## TRMT6, tRNA (adenine(58)-N(1))-methyltransferase non-catalytic subunit TRM6 in Bos taurus

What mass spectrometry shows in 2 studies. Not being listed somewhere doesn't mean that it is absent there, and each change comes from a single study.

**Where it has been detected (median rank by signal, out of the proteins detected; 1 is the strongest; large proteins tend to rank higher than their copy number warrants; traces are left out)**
- myoblasts; #1300 of 4800 (1 study)
- MDBK cells (Bos taurus with Caprine alphaherpesvirus 1); #2100 of 3100 (1 study)
- MDBK cells; #2200 of 3100 (1 study)

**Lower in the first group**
- primary bovine myoblast lines derived from skeletal muscle and expanded in culture; conventional differentiation medium vs undifferentiated myoblasts in myoblast medium: 1.5-fold (n=2)